Oxysterol-binding protein (RHTO_06360), Rhodotorula toruloides

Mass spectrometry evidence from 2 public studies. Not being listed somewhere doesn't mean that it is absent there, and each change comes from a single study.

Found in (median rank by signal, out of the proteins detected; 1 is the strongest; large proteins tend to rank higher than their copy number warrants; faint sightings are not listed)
  cultured cells; #1500 of 2800 (1 study)

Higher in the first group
  Rhodotorula toruloides cells grown on xylose in batch bioreactors | 120 h stationary phase vs 48 h exponential phase | 2× (n=3)
  Rhodotorula toruloides cells grown on xylose in batch bioreactors | 168 h late stationary phase vs 48 h exponential phase | 2.1× (n=3)